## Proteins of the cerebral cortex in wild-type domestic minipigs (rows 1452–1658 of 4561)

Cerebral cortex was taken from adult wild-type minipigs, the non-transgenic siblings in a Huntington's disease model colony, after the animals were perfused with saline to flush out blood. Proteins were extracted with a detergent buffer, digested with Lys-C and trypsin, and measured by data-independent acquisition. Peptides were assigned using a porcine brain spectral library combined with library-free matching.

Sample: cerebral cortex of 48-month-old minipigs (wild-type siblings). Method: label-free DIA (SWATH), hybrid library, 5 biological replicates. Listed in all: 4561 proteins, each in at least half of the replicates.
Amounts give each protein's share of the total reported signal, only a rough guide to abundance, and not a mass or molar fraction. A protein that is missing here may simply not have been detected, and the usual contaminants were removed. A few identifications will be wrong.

- PNPT1 – Polyribonucleotide nucleotidyltransferase 1, mitochondrial [77 ppm]
- ACYP1 – Acylphosphatase-1 [77 ppm]
- RPL3 – Large ribosomal subunit protein uL3 [76 ppm]
- VPS53 – Vacuolar protein sorting-associated protein 53 homolog [76 ppm]
- ADK – Adenosine kinase [76 ppm]
- SDR39U1 – Short chain dehydrogenase/reductase family 39U member 1 [76 ppm]
- TPR – Nucleoprotein TPR [76 ppm]
- ERC1 – ELKS/RAB6-interacting/CAST family member 1 [76 ppm]
- STX7 – Syntaxin-7 [76 ppm]
- DDX17 – RNA helicase [76 ppm]
- SYT7 – Synaptotagmin-7 [76 ppm]
- PDP1 – [Pyruvate dehydrogenase [acetyl-transferring]]-phosphatase 1, mitochondrial [76 ppm]
- KARS1 – Lysine--tRNA ligase [76 ppm]
- MYDGF – Myeloid derived growth factor [76 ppm]
- CD200 – CD200 molecule [76 ppm]
- CIT – Citron Rho-interacting kinase [76 ppm]
- COX7A2L – Cytochrome c oxidase subunit 7A2-like, mitochondrial [76 ppm]
- RPS11 – Small ribosomal subunit protein uS17 [76 ppm]
- FSD1L – Fibronectin type III and SPRY domain containing 1 like [76 ppm]
- PUF60 – Poly(U)-binding-splicing factor PUF60 [76 ppm]
- POR – NADPH--cytochrome P450 reductase [76 ppm]
- SH3BGRL2 – SH3 domain-binding glutamic acid-rich-like protein [75 ppm]
- NOVA1 – NOVA alternative splicing regulator 1 [75 ppm]
- BTBD8 – BTB/POZ domain-containing protein 8 [75 ppm]
- HECTD4 – HECT domain E3 ubiquitin protein ligase 4 [75 ppm]
- S100A13 – Protein S100-A13 [75 ppm]
- PTBP2 – Polypyrimidine tract-binding protein 2 [75 ppm]
- ACAD8 – Isobutyryl-CoA dehydrogenase, mitochondrial [75 ppm]
- MAP2K2 – Dual specificity mitogen-activated protein kinase kinase 2 [75 ppm]
- FTH1 – Ferritin [75 ppm]
- GSTZ1 – Maleylacetoacetate isomerase [75 ppm]
- ARSB – Arylsulfatase B [75 ppm]
- KIF3A – Kinesin-like protein [75 ppm]
- GMPR2 – GMP reductase [75 ppm]
- PGM2L1 – Phosphoglucomutase 2 like 1 [75 ppm]
- ACOT9 – Acyl-CoA thioesterase 9 [74 ppm]
- NCS1 – Neuronal calcium sensor 1 [74 ppm]
- TFAM – Transcription factor A, mitochondrial [74 ppm]
- PPA2 – inorganic diphosphatase [74 ppm]
- LIMCH1 – LIM and calponin homology domains 1 [74 ppm]
- UNC13A – Unc-13 homolog A [74 ppm]
- RPL31 – Large ribosomal subunit protein eL31 [74 ppm]
- CDH2 – Cadherin-2 [74 ppm]
- FARP1 – FERM, ARHGEF and pleckstrin domain-containing protein 1 [74 ppm]
- STRN – Striatin [74 ppm]
- NUDT3 – diphosphoinositol-polyphosphate diphosphatase [74 ppm]
- CELF2 – CUGBP Elav-like family member 2 [74 ppm]
- SRGAP3 – SLIT-ROBO Rho GTPase activating protein 3 [74 ppm]
- RASA1 – Ras GTPase-activating protein 1 [74 ppm]
- VPS4B – vesicle-fusing ATPase [74 ppm]
- A0A8W4FCQ5 – Histone H2B [74 ppm]
- NDUFB5 – NADH dehydrogenase [ubiquinone] 1 beta subcomplex subunit 5, mitochondrial [74 ppm]
- ASTN1 – Astrotactin 1 [74 ppm]
- ARMT1 – Sugar phosphate phosphatase [74 ppm]
- ERO1A – ERO1-like protein alpha [74 ppm]
- PSIP1 – PC4 and SFRS1-interacting protein [74 ppm]
- SPTBN4 – Spectrin beta, non-erythrocytic 4 [74 ppm]
- GSK3A – [tau protein] kinase [74 ppm]
- TSN – Translin [74 ppm]
- LIN7C – Protein lin-7 homolog [73 ppm]
- PALM2AKAP2 – PALM2-AKAP2 fusion [73 ppm]
- PSMD5 – 26S proteasome non-ATPase regulatory subunit 5 [73 ppm]
- CYRIA – CYFIP related Rac1 interactor A [73 ppm]
- VPS26B – VPS26, retromer complex component B [73 ppm]
- ADSS2 – Adenylosuccinate synthetase isozyme 2 [73 ppm]
- ATP4A – Potassium-transporting ATPase alpha chain 1 [73 ppm]
- RPL14 – Large ribosomal subunit protein eL14 [73 ppm]
- CAND2 – Cullin associated and neddylation dissociated 2 (putative) [73 ppm]
- HSDL2 – Hydroxysteroid dehydrogenase-like protein 2 [73 ppm]
- RPL38 – Large ribosomal subunit protein eL38 [73 ppm]
- FGF1 – Multifunctional fusion protein [73 ppm]
- PACSIN2 – Protein kinase C and casein kinase substrate in neurons 2 [73 ppm]
- ANK1 – Ankyrin-1 [72 ppm]
- NANS – N-acetylneuraminate-9-phosphate synthase [72 ppm]
- PDE1B – Phosphodiesterase [72 ppm]
- VAC14 – Protein VAC14 homolog [72 ppm]
- ACACA – Acetyl-CoA carboxylase 1 [72 ppm]
- ADI1 – Acireductone dioxygenase [72 ppm]
- MTX1 – Metaxin-1 [72 ppm]
- SLC12A2 – Solute carrier family 12 member 2 [72 ppm]
- RAPGEF4 – Rap guanine nucleotide exchange factor 4 [72 ppm]
- TXNDC17 – Thioredoxin domain-containing protein 17 [72 ppm]
- ETFDH – Electron transfer flavoprotein-ubiquinone oxidoreductase [72 ppm]
- RPS6 – 40S ribosomal protein S6 [72 ppm]
- SCN2B – Sodium channel regulatory subunit beta-2 [72 ppm]
- CDC42BPA – Serine/threonine-protein kinase MRCK alpha [71 ppm]
- FAM162A – Protein FAM162A [71 ppm]
- PALLD – Palladin [71 ppm]
- RAB3GAP1 – Rab3 GTPase-activating protein catalytic subunit [71 ppm]
- HAPLN4 – Hyaluronan and proteoglycan link protein 4 [71 ppm]
- CAMK1 – calcium/calmodulin-dependent protein kinase [71 ppm]
- SLC6A11 – Transporter [71 ppm]
- VCPIP1 – Deubiquitinating protein VCPIP1 [71 ppm]
- RPL12 – Large ribosomal subunit protein uL11 [71 ppm]
- WNK1 – Serine/threonine-protein kinase WNK1 [71 ppm]
- DIRAS2 – DIRAS family GTPase 2 [71 ppm]
- PPM1H – Protein phosphatase 1H [71 ppm]
- ITPA – Inosine triphosphate pyrophosphatase [71 ppm]
- UBE2V2 – Ubiquitin conjugating enzyme E2 V2 [71 ppm]
- RIMS1 – Regulating synaptic membrane exocytosis 1 [71 ppm]
- KIF3B – Kinesin-like protein [71 ppm]
- OSBP – Oxysterol-binding protein [71 ppm]
- DDX42 – ATP-dependent RNA helicase DDX42 [71 ppm]
- PPP1R1B – Protein phosphatase 1 regulatory subunit 1B [71 ppm]
- CPNE1 – Copine-1 [70 ppm]
- UBE2K – Ubiquitin conjugating enzyme E2 K [70 ppm]
- SNX27 – Sorting nexin-27 [70 ppm]
- PSMD14 – 26S proteasome non-ATPase regulatory subunit 14 [70 ppm]
- BRSK1 – BR serine/threonine kinase 1 [70 ppm]
- AFDN – Afadin [70 ppm]
- MFN2 – Mitofusin 2 [70 ppm]
- CCDC6 – Coiled-coil domain containing 6 [70 ppm]
- WDR13 – WD repeat-containing protein 13 [70 ppm]
- A0A5G2QPJ4 [70 ppm]
- RGN – Regucalcin [69 ppm]
- ACTR10 – Actin-related protein 10 [69 ppm]
- PTER – N-acetyltaurine hydrolase [69 ppm]
- CPOX – Oxygen-dependent coproporphyrinogen-III oxidase, mitochondrial [69 ppm]
- CDC42EP4 – CDC42 effector protein 4 [69 ppm]
- BTBD17 – BTB/POZ domain-containing protein 17 [69 ppm]
- CMBL – Carboxymethylenebutenolidase homolog [69 ppm]
- UMPS – Uridine 5'-monophosphate synthase [69 ppm]
- CZIB – CXXC motif containing zinc binding protein [69 ppm]
- PSMB3 – Proteasome subunit beta [69 ppm]
- BAG6 – Large proline-rich protein BAG6 [69 ppm]
- PDCD5 – Programmed cell death protein 5 [69 ppm]
- RABL3 – Rab-like protein 3 [69 ppm]
- COPB2 – Coatomer subunit beta' [69 ppm]
- DHRS7 – Dehydrogenase/reductase 7 [69 ppm]
- STK39 – non-specific serine/threonine protein kinase [68 ppm]
- NDUFB7 – NADH dehydrogenase [ubiquinone] 1 beta subcomplex subunit 7 [68 ppm]
- CUL2 – Cullin-2 [68 ppm]
- PRPF8 – Pre-mRNA-processing-splicing factor 8 [68 ppm]
- CHCHD3 – Coiled-coil-helix-coiled-coil-helix domain containing 3 [68 ppm]
- DNAJA3 – DnaJ heat shock protein family (Hsp40) member A3 [68 ppm]
- SERBP1 – Plasminogen activator inhibitor 1 RNA-binding protein isoform 1 [68 ppm]
- TTPAL – Alpha tocopherol transfer protein like [68 ppm]
- SCARB2 – Lysosome membrane protein 2 [68 ppm]
- RPL8 – Large ribosomal subunit protein uL2 [68 ppm]
- DENR – Density-regulated protein [68 ppm]
- IST1 – IST1 homolog [68 ppm]
- SLC25A25 – Solute carrier family 25 member 25 [68 ppm]
- CAMKK2 – calcium/calmodulin-dependent protein kinase [68 ppm]
- SCAI – Protein SCAI [68 ppm]
- IMPDH2 – Inosine-5'-monophosphate dehydrogenase [68 ppm]
- MICOS13 – MICOS complex subunit MIC13 [68 ppm]
- SAMM50 – Sorting and assembly machinery component 50 homolog [68 ppm]
- GSTM3 – Glutathione S-transferase [68 ppm, detected in 4 of 5]
- PNP – Purine nucleoside phosphorylase [68 ppm]
- EXOC8 – Exocyst complex component 8 [68 ppm]
- AGK – Acylglycerol kinase, mitochondrial [68 ppm]
- ENOPH1 – Enolase-phosphatase E1 [68 ppm]
- PSMD12 – 26S proteasome non-ATPase regulatory subunit 12 [67 ppm]
- PPFIA1 – PTPRF interacting protein alpha 1 [67 ppm]
- CPNE4 – Copine-4 [67 ppm, detected in 4 of 5]
- PCLO – Protein piccolo [67 ppm]
- EIF4E – Eukaryotic translation initiation factor 4E [67 ppm]
- SNX5 – Sorting nexin [67 ppm]
- PRKACA – cAMP-dependent protein kinase catalytic subunit alpha [67 ppm]
- NQO1 – NAD(P)H dehydrogenase [quinone] 1 [67 ppm]
- RPS17 – Small ribosomal subunit protein eS17 [67 ppm]
- RPS5 – Small ribosomal subunit protein uS7 [67 ppm]
- SLC1A4 – Amino acid transporter [67 ppm]
- CRYZL1 – Quinone oxidoreductase-like protein 1 [67 ppm]
- SNX4 – Sorting nexin-4 [67 ppm]
- SUB1 – Activated RNA polymerase II transcriptional coactivator p15 [67 ppm]
- PDPR – Pyruvate dehydrogenase phosphatase regulatory subunit, mitochondrial [67 ppm]
- GFUS – GDP-L-fucose synthase [67 ppm]
- MYLK – Myosin light chain kinase, smooth muscle [66 ppm]
- MTDH – Metadherin [66 ppm]
- BLMH – Bleomycin hydrolase [66 ppm]
- CAPRIN1 – Caprin-1 isoform 1 [66 ppm]
- PSMD6 – 26S proteasome non-ATPase regulatory subunit 6 [66 ppm]
- UBA5 – Ubiquitin-like modifier-activating enzyme 5 [66 ppm]
- PLCH2 – Phosphoinositide phospholipase C [66 ppm]
- RAB12 – Ras-related protein Rab-12 [66 ppm]
- ASPA – Aspartoacylase [66 ppm]
- DAG1 – Dystroglycan 1 [66 ppm]
- NLN – Neurolysin, mitochondrial [66 ppm]
- UROD – Uroporphyrinogen decarboxylase [66 ppm]
- LSS – Terpene cyclase/mutase family member [66 ppm]
- BCKDHA – 2-oxoisovalerate dehydrogenase subunit alpha [66 ppm]
- RPS20 – Small ribosomal subunit protein uS10 [66 ppm]
- ITGA6 – Integrin alpha-6 [66 ppm]
- CNPY2 – Canopy FGF signaling regulator 2 [65 ppm]
- ELOC – Elongin-C [65 ppm]
- MTSS2 – MTSS I-BAR domain containing 2 [65 ppm]
- MAP1S – Microtubule associated protein 1S [65 ppm]
- A0A8W4FPH9 [65 ppm]
- SH3GLB1 – Endophilin-B1 [65 ppm]
- ARMC10 – Armadillo repeat containing 10 [65 ppm]
- RPS25 – 40S ribosomal protein S25 [65 ppm]
- MAPK8IP3 – C-Jun-amino-terminal kinase-interacting protein 3 [65 ppm]
- ETF1 – Eukaryotic peptide chain release factor subunit 1 [65 ppm]
- ACADM – Medium-chain specific acyl-CoA dehydrogenase, mitochondrial [65 ppm]
- PRRT3 – Proline rich transmembrane protein 3 [65 ppm]
- LYPLA2 – palmitoyl-protein hydrolase [65 ppm]
- BZW1 – Basic leucine zipper and W2 domains 1 [65 ppm]
- UBA3 – NEDD8-activating enzyme E1 catalytic subunit [64 ppm]
- WDR77 – Methylosome protein WDR77 [64 ppm]
- PRMT1 – type I protein arginine methyltransferase [64 ppm]
- FAM114A2 – Family with sequence similarity 114 member A2 [64 ppm]
- APEX1 – DNA repair nuclease/redox regulator APEX1 [64 ppm]
- SLC44A2 – Choline transporter-like protein 2 [64 ppm]
- F1S415 [64 ppm]
- DOCK9 – Dedicator of cytokinesis 9 [64 ppm]
- KCTD16 – BTB/POZ domain-containing protein KCTD16 isoform X1 [64 ppm]